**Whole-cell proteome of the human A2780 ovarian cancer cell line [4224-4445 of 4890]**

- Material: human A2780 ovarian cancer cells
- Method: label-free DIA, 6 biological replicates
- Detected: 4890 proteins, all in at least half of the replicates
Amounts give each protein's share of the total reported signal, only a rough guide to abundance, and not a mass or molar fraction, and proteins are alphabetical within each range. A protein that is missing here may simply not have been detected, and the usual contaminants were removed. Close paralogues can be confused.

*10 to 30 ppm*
gene	accession
ACADS	P16219
AEBP2	Q6ZN18
ANAPC10	Q9UM13
AP4M1	O00189
APOBEC3F	Q8IUX4
APOL2	Q9BQE5
ARHGEF10	O15013
ASF1B	Q9NVP2
ATAD2	Q6PL18
ATM	Q13315
ATP1B1	P05026
ATP2C1	P98194
B3GLCT	Q6Y288
BLK	P51451
BORCS7	Q96B45
C2CD5	Q86YS7
C9orf50	Q5SZB4
CAMSAP2	Q08AD1
CCDC59	Q9P031
CDC42EP4	Q9H3Q1
CEP170B	Q9Y4F5
CKAP2	Q8WWK9
CNOT7	Q9UIV1
COG6	Q9Y2V7
COMMD3	Q9UBI1
CTH	P32929
CXorf38	Q8TB03
CYP20A1	Q6UW02
DCP1A	Q9NPI6
DLG3	Q92796
DUS3L	Q96G46
DVL3	Q92997
ELOA	Q14241
EP400	Q96L91
EPHB2	P29323
EPHB4	P54760
EXD2	Q9NVH0
FAM117B	Q6P1L5
FAM177A1	Q8N128
FIBP	O43427
FN3K	Q9H479
GINS1	Q14691
GK2	Q14410
GNB4	Q9HAV0
GOLM1	Q8NBJ4
GPAT4	Q86UL3
GPX1	P07203
GTF2E2	P29084
GXYLT1	Q4G148
H6PD	O95479
HECTD3	Q5T447
HERC2	O95714
HJURP	Q8NCD3
HMCES	Q96FZ2
HPF1	Q9NWY4
HPS6	Q86YV9
HSF1	Q00613
HTRA2	O43464
HUS1	O60921
INA	Q16352
INTS4	Q96HW7
INTS6	Q9UL03
INTS7	Q9NVH2
ITM2C	Q9NQX7
KIF1B	O60333
KLHDC4	Q8TBB5
KLHL14	Q9P2G3
LPCAT4	Q643R3
LZIC	Q8WZA0
MAEA	Q7L5Y9
MAN1A2	O60476
MANBA	O00462
MAP3K7	O43318
MAPKAPK3	Q16644
MECP2	P51608
MED29	Q9NX70
METTL2B/METTL2A	Q6P1Q9
MEX3D	Q86XN8
MINDY3	Q9H8M7
MORC3	Q14149
MPV17L2	Q567V2
MRRF	Q96E11
MRTFA	Q969V6
MTF2	Q9Y483
MTHFS	P49914
MVB12A	Q96EY5
MZT1	Q08AG7
NAA35	Q5VZE5
NAF1	Q96HR8
NCOA4	Q13772
NDUFB1	O75438
NDUFB6	O95139
NDUFS6	O75380
NEDD4	P46934
NEFH	P12036
NGLY1	Q96IV0
NOG	Q13253
OSBPL2	Q9H1P3
OXSM	Q9NWU1
PFKFB3	Q16875
PHACTR4	Q8IZ21
PHF14	O94880
PITPNM1	O00562
PLEKHF1	Q96S99
PRKD3	O94806
PRORP	O15091
PURB	Q96QR8
RAB29	O14966
RAB2B	Q8WUD1
RALB	P11234
RAMAC	Q9BTL3
RAPGEF6	Q8TEU7
RBM19	Q9Y4C8
RBMXL1	Q96E39
REPS1	Q96D71
RNF2	Q99496
RYBP	Q8N488
SELENOO	Q9BVL4
SEMA4C	Q9C0C4
SERPINF1	P36955
SEZ6L2	Q6UXD5
SGPP1	Q9BX95
SHKBP1	Q8TBC3
SHROOM3	Q8TF72
SKA3	Q8IX90
SLC1A4	P43007
SLC25A19	Q9HC21
SLC44A2	Q8IWA5
SNX8	Q9Y5X2
SQLE	Q14534
STK38	Q15208
SUMF1	Q8NBK3
TAF6	P49848
TBC1D22A	Q8WUA7
TGFB1	P01137
TGOLN2	O43493
TJP2	Q9UDY2
TLE3	Q04726
TMEM259	Q4ZIN3
TMTC3	Q6ZXV5
TRAF2	Q12933
TRIM21	P19474
TSEN2	Q8NCE0
UBASH3A	P57075
UBL7	Q96S82
USP25	Q9UHP3
USP36	Q9P275
VASN	Q6EMK4
VIPAS39	Q9H9C1
VPS28	Q9UK41
WASHC4	Q2M389
WRAP53	Q9BUR4
YIPF5	Q969M3
ZC3H13	Q5T200
ZDHHC13	Q8IUH4
ZGPAT	Q8N5A5

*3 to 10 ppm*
gene_name	accession
ACTR10	Q9NZ32
ADA	P00813
AKAP17A	Q02040
ALG3	Q92685
ARNT	P27540
ATR	Q13535
BAG4	O95429
BLOC1S3	Q6QNY0
BRD8	Q9H0E9
C2orf49	Q9BVC5
CACNA2D1	P54289
CALCRL	Q16602
CDK12	Q9NYV4
CEP131	Q9UPN4
CRAT	P43155
CTTNBP2NL	Q9P2B4
CUL7	Q14999
CYFIP2	Q96F07
DCAF6	Q58WW2
DDX31	Q9H8H2
DGKA	P23743
DPH2	Q9BQC3
DUS1L	Q6P1R4
ERGIC2	Q96RQ1
ERI3	O43414
FGF2	P09038
FNBP1L	Q5T0N5
FTH1	P02794
GNPAT	O15228
GPR107	Q5VW38
GTSE1	Q9NYZ3
HACE1	Q8IYU2
ITGB5	P18084
KAT8	Q9H7Z6
LYPLA2	O95372
MBOAT2	Q6ZWT7
MED27	Q6P2C8
MKLN1	Q9UL63
MTMR14	Q8NCE2
MYCBP2	O75592
NOM1	Q5C9Z4
NSMCE4A	Q9NXX6
OTUD7B	Q6GQQ9
PARP2	Q9UGN5
PAWR	Q96IZ0
PISD	Q9UG56
PKP4	Q99569
POLE2	P56282
PPP1R18	Q6NYC8
PPP1R3D	O95685
PPP3CB/PPP3CA	P16298
RALGPS2	Q86X27
RBCK1	Q9BYM8
RSRC2	Q7L4I2
SFN	P31947
SFXN2	Q96NB2
SLC67A1	Q96BI1
STAG1	Q8WVM7
STK10	O94804
STK4/STK3	Q13043
TJAP1	Q5JTD0
TMOD1	P28289
TRMT61A	Q96FX7
USP32	Q8NFA0
VAMP4	O75379
VPS26C	O14972